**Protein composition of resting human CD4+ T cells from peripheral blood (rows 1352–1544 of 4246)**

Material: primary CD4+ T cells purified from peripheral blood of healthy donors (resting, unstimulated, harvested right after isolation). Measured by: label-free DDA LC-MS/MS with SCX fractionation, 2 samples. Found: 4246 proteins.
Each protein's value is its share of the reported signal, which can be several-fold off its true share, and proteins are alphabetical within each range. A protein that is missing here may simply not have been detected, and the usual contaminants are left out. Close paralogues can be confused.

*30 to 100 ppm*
gene_or_accession	protein_name
3HIDH_HUMAN3-hydroxyisobutyratedehydroge	3-hydroxyisobutyrate dehydrogenase, mitochondrial
ABCF2_HUMANATP-bindingcassettesub-family	ATP-binding cassette sub-family F member 2
ACO13_HUMANAcyl-coenzymeAthioesterase13	Acyl-coenzyme A thioesterase 13
ACOC_HUMANCytoplasmicaconitatehydratase	Cytoplasmic aconitate hydratase
ACOT1_HUMANAcyl-coenzymeAthioesterase1	Acyl-coenzyme A thioesterase 1
ACOT9_HUMANAcyl-coenzymeAthioesterase9	Acyl-coenzyme A thioesterase 9, mitochondrial
ADK_HUMANAdenosinekinase	Adenosine kinase
AFG32_HUMANAFG3-likeprotein2	AFG3-like protein 2
AGFG1_HUMANArf-GAPdomainandFGrepeat-cont	Arf-GAP domain and FG repeat-containing protein 1
ANM5_HUMANProteinarginineN-methyltransfe	Protein arginine N-methyltransferase 5
ARF6_HUMANADP-ribosylationfactor6	ADP-ribosylation factor 6
ARRB2_HUMANBeta-arrestin-2	Beta-arrestin-2
ATIF1_HUMANATPaseinhibitor	ATPase inhibitor, mitochondrial
ATP5I_HUMANATPsynthasesubunite	ATP synthase subunit e, mitochondrial
ATP6_HUMANATPsynthasesubunita	ATP synthase subunit a
ATX2L_HUMANAtaxin-2-likeprotein	Ataxin-2-like protein
BC11B_HUMANB-celllymphoma/leukemia11B	B-cell lymphoma/leukemia 11B
BCAT2_HUMANBranched-chain-amino-acidamin	Branched-chain-amino-acid aminotransferase, mitochondrial
BCL2_HUMANApoptosisregulatorBcl-2	Apoptosis regulator Bcl-2
BDH_HUMAND-beta-hydroxybutyratedehydroge	D-beta-hydroxybutyrate dehydrogenase, mitochondrial
BIEA_HUMANBiliverdinreductaseA	Biliverdin reductase A
BLMH_HUMANBleomycinhydrolase	Bleomycin hydrolase
BMS1_HUMANRibosomebiogenesisproteinBMS1h	Ribosome biogenesis protein BMS1 homolog
BRCC3_HUMANLys-63-specificdeubiquitinase	Lys-63-specific deubiquitinase BRCC36
BT3L4_HUMANTranscriptionfactorBTF3homolo	Transcription factor BTF3 homolog 4
CARL2_HUMANCappingprotein	Capping protein, Arp2/3 and myosin-I linker protein 2
CBL_HUMANE3ubiquitin-proteinligaseCBL	E3 ubiquitin-protein ligase CBL
CBX1_HUMANChromoboxproteinhomolog1	Chromobox protein homolog 1
CD59_HUMANCD59glycoprotein	CD59 glycoprotein
CD99_HUMANCD99antigen	CD99 antigen
CDK6_HUMANCyclin-dependentkinase6	Cyclin-dependent kinase 6
CHTOP_HUMANChromatintargetofPRMT1protein	Chromatin target of PRMT1 protein
CK054_HUMANEsterhydrolaseC11orf54	Ester hydrolase C11orf54
CKAP5_HUMANCytoskeleton-associatedprotei	Cytoskeleton-associated protein 5
CRIP2_HUMANCysteine-richprotein2	Cysteine-rich protein 2
CSK22_HUMANCaseinkinaseIIsubunitalpha	Casein kinase II subunit alpha
CSN1_HUMANCOP9signalosomecomplexsubunit1	COP9 signalosome complex subunit 1
CSN6_HUMANCOP9signalosomecomplexsubunit6	COP9 signalosome complex subunit 6
CTBL1_HUMANBeta-catenin-likeprotein1	Beta-catenin-like protein 1
Cullin-4B	
DBR1_HUMANLariatdebranchingenzyme	Lariat debranching enzyme
DC1L1_HUMANCytoplasmicdynein1lightinterm	Cytoplasmic dynein 1 light intermediate chain 1
DCK_HUMANDeoxycytidinekinase	Deoxycytidine kinase
DDI2_HUMANProteinDDI1homolog2	Protein DDI1 homolog 2
DDX47_HUMANProbableATP-dependentRNAhelic	Probable ATP-dependent RNA helicase DDX47
DFFA_HUMANDNAfragmentationfactorsubunita	DNA fragmentation factor subunit alpha
DHRS7_HUMANDehydrogenase/reductaseSDRfam	Dehydrogenase/reductase SDR family member 7
DIM1_HUMANProbabledimethyladenosinetrans	Probable dimethyladenosine transferase
DNM1L_HUMANDynamin-1-likeprotein	Dynamin-1-like protein
DNMT1_HUMANDNA(cytosine-5)-methyltransfe	DNA (cytosine-5)-methyltransferase 1
DTX3L_HUMANE3ubiquitin-proteinligaseDTX3	E3 ubiquitin-protein ligase DTX3L
EEA1_HUMANEarlyendosomeantigen1	Early endosome antigen 1
EIF3K_HUMANEukaryotictranslationinitiati	Eukaryotic translation initiation factor 3 subunit K
ENSA_HUMANAlpha-endosulfine	Alpha-endosulfine
EPN4_HUMANClathrininteractor1	Clathrin interactor 1
ERP44_HUMANEndoplasmicreticulumresidentp	Endoplasmic reticulum resident protein 44
EXOSX_HUMANExosomecomponent10	Exosome component 10
F162A_HUMANProteinFAM162A	Protein FAM162A
F169A_HUMANSolublelamin-associatedprotei	Soluble lamin-associated protein of 75 kDa
F16P1_HUMANFructose-1	Fructose-1,6-bisphosphatase 1
FYN_HUMANTyrosine-proteinkinaseFyn	Tyrosine-protein kinase Fyn
G3BP2_HUMANRasGTPase-activatingprotein-b	Ras GTPase-activating protein-binding protein 2
Galectin-3	
GALK1_HUMANGalactokinase	Galactokinase
Gasdermin-D	
GIMA5_HUMANGTPaseIMAPfamilymember5	GTPase IMAP family member 5
GIMA8_HUMANGTPaseIMAPfamilymember8	GTPase IMAP family member 8
GLGB_HUMAN1	1,4-alpha-glucan-branching enzyme
GLRX3_HUMANGlutaredoxin-3	Glutaredoxin-3
GNA13_HUMANGuaninenucleotide-bindingprot	Guanine nucleotide-binding protein subunit alpha-13
GNAS1_HUMANGuaninenucleotide-bindingprot	Guanine nucleotide-binding protein G(s) subunit alpha isoforms XLas
GNL1_HUMANGuaninenucleotide-bindingprote	Guanine nucleotide-binding protein-like 1
GYS1_HUMANGlycogen[starch]synthase	Glycogen [starch] synthase, muscle
H1BP3_HUMANHCLS1-bindingprotein3	HCLS1-binding protein 3
HDDC2_HUMANHDdomain-containingprotein2	HD domain-containing protein 2
HEM2_HUMANDelta-aminolevulinicaciddehydr	Delta-aminolevulinic acid dehydratase
HNRLL_HUMANHeterogeneousnuclearribonucle	Heterogeneous nuclear ribonucleoprotein L-like
HPCL1_HUMANHippocalcin-likeprotein1	Hippocalcin-like protein 1
I3L4J1	Vacuolar protein sorting-associated protein 4A
IF4E_HUMANEukaryotictranslationinitiatio	Eukaryotic translation initiation factor 4E
IF4G2_HUMANEukaryotictranslationinitiati	Eukaryotic translation initiation factor 4 gamma 2
IF6_HUMANEukaryotictranslationinitiation	Eukaryotic translation initiation factor 6
ILKAP_HUMANIntegrin-linkedkinase-associa	Integrin-linked kinase-associated serine/threonine phosphatase 2C
IMA3_HUMANImportinsubunitalpha-3	Importin subunit alpha-3
ISG15_HUMANUbiquitin-likeproteinISG15	Ubiquitin-like protein ISG15
KAT3_HUMANKynurenine--oxoglutaratetransa	Kynurenine--oxoglutarate transaminase 3
KCC2D_HUMANCalcium/calmodulin-dependentp	Calcium/calmodulin-dependent protein kinase type II subunit delta
KPCD2_HUMANSerine/threonine-proteinkinas	Serine/threonine-protein kinase D2
KT3K_HUMANKetosamine-3-kinase	Ketosamine-3-kinase
L-selectin	
L7N2F9	Vesicle-associated membrane protein 2
LCAP_HUMANLeucyl-cystinylaminopeptidase	Leucyl-cystinyl aminopeptidase
LETM1_HUMANMitochondrialproton/calciumex	Mitochondrial proton/calcium exchanger protein
LHPP_HUMANPhospholysinephosphohistidinei	Phospholysine phosphohistidine inorganic pyrophosphate phosphatase
LIMA1_HUMANLIMdomainandactin-bindingprot	LIM domain and actin-binding protein 1
LRC59_HUMANLeucine-richrepeat-containing	Leucine-rich repeat-containing protein 59
LYAR_HUMANCellgrowth-regulatingnucleolar	Cell growth-regulating nucleolar protein
MANF_HUMANMesencephalicastrocyte-derived	Mesencephalic astrocyte-derived neurotrophic factor
MESH1_HUMANGuanosine-3	Guanosine-3,5-bis(diphosphate) 3-pyrophosphohydrolase MESH1
MK03_HUMANMitogen-activatedproteinkinase	Mitogen-activated protein kinase 3
MP2K1_HUMANDualspecificitymitogen-activa	Dual specificity mitogen-activated protein kinase kinase 1
MP2K2_HUMANDualspecificitymitogen-activa	Dual specificity mitogen-activated protein kinase kinase 2
MP2K3_HUMANDualspecificitymitogen-activa	Dual specificity mitogen-activated protein kinase kinase 3
MPPA_HUMANMitochondrial-processingpeptid	Mitochondrial-processing peptidase subunit alpha
MPRD_HUMANCation-dependentmannose-6-phos	Cation-dependent mannose-6-phosphate receptor
MTMR5_HUMANMyotubularin-relatedprotein5	Myotubularin-related protein 5
Myosin-14	
NDKA_HUMANNucleosidediphosphatekinaseA	Nucleoside diphosphate kinase A
NDUAB_HUMANNADHdehydrogenase[ubiquinone]	NADH dehydrogenase [ubiquinone] 1 alpha subcomplex subunit 11
NDUAD_HUMANNADHdehydrogenase[ubiquinone]	NADH dehydrogenase [ubiquinone] 1 alpha subcomplex subunit 13
NDUB4_HUMANNADHdehydrogenase[ubiquinone]	NADH dehydrogenase [ubiquinone] 1 beta subcomplex subunit 4
NEK7_HUMANSerine/threonine-proteinkinase	Serine/threonine-protein kinase Nek7
NIBAN_HUMANProteinNiban	Protein Niban
NIF3L_HUMANNIF3-likeprotein1	NIF3-like protein 1
NIT1_HUMANDeaminatedglutathioneamidase	Deaminated glutathione amidase
NMT2_HUMANGlycylpeptideN-tetradecanoyltr	Glycylpeptide N-tetradecanoyltransferase 2
NNRE_HUMANNAD(P)H-hydrateepimerase	NAD(P)H-hydrate epimerase
NOG1_HUMANNucleolarGTP-bindingprotein1	Nucleolar GTP-binding protein 1
NU133_HUMANNuclearporecomplexproteinNup1	Nuclear pore complex protein Nup133
NU214_HUMANNuclearporecomplexproteinNup2	Nuclear pore complex protein Nup214
NUP62_HUMANNuclearporeglycoproteinp62	Nuclear pore glycoprotein p62
OAS2_HUMAN2'-5'-oligoadenylatesynthase2	2-5-oligoadenylate synthase 2
OAS3_HUMAN2'-5'-oligoadenylatesynthase3	2-5-oligoadenylate synthase 3
OCAD1_HUMANOCIAdomain-containingprotein1	OCIA domain-containing protein 1
OGT1_HUMANUDP-N-acetylglucosamine--pepti	UDP-N-acetylglucosamine--peptide N-acetylglucosaminyltransferase 110 kDa subunit
OSBP1_HUMANOxysterol-bindingprotein1	Oxysterol-binding protein 1
OSTF1_HUMANOsteoclast-stimulatingfactor1	Osteoclast-stimulating factor 1
PACN2_HUMANProteinkinaseCandcaseinkinase	Protein kinase C and casein kinase substrate in neurons protein 2
PBDC1_HUMANProteinPBDC1	Protein PBDC1
PBIP1_HUMANPre-B-cellleukemiatranscripti	Pre-B-cell leukemia transcription factor-interacting protein 1
PCY1A_HUMANCholine-phosphatecytidylyltra	Choline-phosphate cytidylyltransferase A
PDIP3_HUMANPolymerasedelta-interactingpr	Polymerase delta-interacting protein 3
PGRC2_HUMANMembrane-associatedprogestero	Membrane-associated progesterone receptor component 2
PHF5A_HUMANPHDfinger-likedomain-containi	PHD finger-like domain-containing protein 5A
PKN1_HUMANSerine/threonine-proteinkinase	Serine/threonine-protein kinase N1
PLCG1_HUMAN1-phosphatidylinositol4	1-phosphatidylinositol 4,5-bisphosphate phosphodiesterase gamma-1
PP2BA_HUMANSerine/threonine-proteinphosp	Serine/threonine-protein phosphatase 2B catalytic subunit alpha isoform
PPIH_HUMANPeptidyl-prolylcis-transisomer	Peptidyl-prolyl cis-trans isomerase H
PPM1F_HUMANProteinphosphatase1F	Protein phosphatase 1F
PRDX4_HUMANPeroxiredoxin-4	Peroxiredoxin-4
PRG3_HUMANProteoglycan3	Proteoglycan 3
PTN11_HUMANTyrosine-proteinphosphataseno	Tyrosine-protein phosphatase non-receptor type 11
PTN7_HUMANTyrosine-proteinphosphatasenon	Tyrosine-protein phosphatase non-receptor type 7
PUR4_HUMANPhosphoribosylformylglycinamid	Phosphoribosylformylglycinamidine synthase
QCR8_HUMANCytochromeb-c1complexsubunit8	Cytochrome b-c1 complex subunit 8
QCR9_HUMANCytochromeb-c1complexsubunit9	Cytochrome b-c1 complex subunit 9
RAB2A_HUMANRas-relatedproteinRab-2A	Ras-related protein Rab-2A
RANB3_HUMANRan-bindingprotein3	Ran-binding protein 3
RASA3_HUMANRasGTPase-activatingprotein3	Ras GTPase-activating protein 3
RASK_HUMANGTPaseKRas	
RB27A_HUMANRas-relatedproteinRab-27A	Ras-related protein Rab-27A
REEP5_HUMANReceptorexpression-enhancingp	Receptor expression-enhancing protein 5
Reticulon-4	
RL29_HUMAN60SribosomalproteinL29	60S ribosomal protein L29
Rootletin	
RRP5_HUMANProteinRRP5homolog	Protein RRP5 homolog
RT36_HUMAN28SribosomalproteinS36	28S ribosomal protein S36, mitochondrial
RTCA_HUMANRNA3'-terminalphosphatecyclase	RNA 3-terminal phosphate cyclase
S23IP_HUMANSEC23-interactingprotein	SEC23-interacting protein
SAM50_HUMANSortingandassemblymachineryco	Sorting and assembly machinery component 50 homolog
SAR1A_HUMANGTP-bindingproteinSAR1a	GTP-binding protein SAR1a
SC11A_HUMANSignalpeptidasecomplexcatalyt	Signal peptidase complex catalytic subunit SEC11A
SC23B_HUMANProteintransportproteinSec23B	Protein transport protein Sec23B
SF3B6_HUMANSplicingfactor3Bsubunit6	Splicing factor 3B subunit 6
SFXN3_HUMANSideroflexin-3	Sideroflexin-3
SHLB2_HUMANEndophilin-B2	Endophilin-B2
SLTM_HUMANSAFB-liketranscriptionmodulato	SAFB-like transcription modulator
SMRD2_HUMANSWI/SNF-relatedmatrix-associa	SWI/SNF-related matrix-associated actin-dependent regulator of chromatin subfamily D member 2
SNX1_HUMANSortingnexin-1	Sorting nexin-1
SP14L_HUMANNuclearbodyproteinSP140-likep	Nuclear body protein SP140-like protein
SPEE_HUMANSpermidinesynthase	Spermidine synthase
SPF45_HUMANSplicingfactor45	Splicing factor 45
SRS10_HUMANSerine/arginine-richsplicingf	Serine/arginine-rich splicing factor 10
SRSF5_HUMANSerine/arginine-richsplicingf	Serine/arginine-rich splicing factor 5
SRSF9_HUMANSerine/arginine-richsplicingf	Serine/arginine-rich splicing factor 9
ST1B1_HUMANSulfotransferasefamilycytosol	Sulfotransferase family cytosolic 1B member 1
STA5B_HUMANSignaltransducerandactivatoro	Signal transducer and activator of transcription 5B
SURF4_HUMANSurfeitlocusprotein4	Surfeit locus protein 4
Symplekin	
Synembryn-A	
TBC15_HUMANTBC1domainfamilymember15	TBC1 domain family member 15
TIM9_HUMANMitochondrialimportinnermembra	Mitochondrial import inner membrane translocase subunit Tim9
TMED2_HUMANTransmembraneemp24domain-cont	Transmembrane emp24 domain-containing protein 2
TMED7_HUMANTransmembraneemp24domain-cont	Transmembrane emp24 domain-containing protein 7
TRAP1_HUMANHeatshockprotein75kDa	Heat shock protein 75 kDa, mitochondrial
TRAT1_HUMANT-cellreceptor-associatedtran	T-cell receptor-associated transmembrane adapter 1
TRIR_HUMANTelomeraseRNAcomponentinteract	Telomerase RNA component interacting RNase
UBC12_HUMANNEDD8-conjugatingenzymeUbc12	NEDD8-conjugating enzyme Ubc12
UBP24_HUMANUbiquitincarboxyl-terminalhyd	Ubiquitin carboxyl-terminal hydrolase 24
UFC1_HUMANUbiquitin-foldmodifier-conjuga	Ubiquitin-fold modifier-conjugating enzyme 1
UPP1_HUMANUridinephosphorylase1	Uridine phosphorylase 1
VTA1_HUMANVacuolarproteinsorting-associa	Vacuolar protein sorting-associated protein VTA1 homolog
WASF2_HUMANWiskott-Aldrichsyndromeprotei	Wiskott-Aldrich syndrome protein family member 2